IL15RA, Interleukin-15 receptor subunit alpha, Homo sapiens [Q13261]

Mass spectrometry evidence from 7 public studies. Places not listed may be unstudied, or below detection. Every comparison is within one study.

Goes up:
  human blood outgrowth endothelial cells grown in culture; interferon gamma vs untreated: 6.9x (n=3)
  cultured human brain endothelial cells; interferon gamma vs untreated: 5.6x (n=3)
  cultured human cardiac endothelial cells; interferon gamma vs untreated: 5x (n=3)
  cultured human umbilical vein endothelial cells; interferon gamma vs untreated: 5.2x (n=3)
  cultured human kidney endothelial cells; interferon gamma vs untreated: 5.2x (n=3)
  cultured human liver endothelial cells; interferon gamma vs untreated: 4.1x (n=3)
  in vitro polarized macrophages derived from blood monocytes of healthy donors; M1 polarization (LPS + IFN-gamma) vs M2 polarization (IL-4 + IL-13): quantified only in M1 macrophages (n=3)

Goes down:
  human A431 epidermoid carcinoma cells; gefitinib (48 h) vs untreated, both with BCL6 siRNA: 1.6x (n=3)
  human HEK293T cells; MG132 vs DMSO in cysteine-free medium: 2.4x (n=4)
  human HFFF-TERT fibroblasts, cell-surface glycoprotein enrichment; vaccinia virus infection (18 h) vs mock: 1.8x (n=2)

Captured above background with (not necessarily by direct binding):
  streptavidin pull-downs of surface proximity-biotinylated proteins from human BLM melanoma cells; anti-PD-L1 proximity biotinylation pull-down vs IgG1 isotype control: 5.1x (n=3)
  StcE E447D mucin pull-downs from human Capan-2 pancreatic cancer cell lysate vs human Capan-2 pancreatic cancer cell lysate; StcE E447D pull-down vs unenriched lysate: 620x (n=3)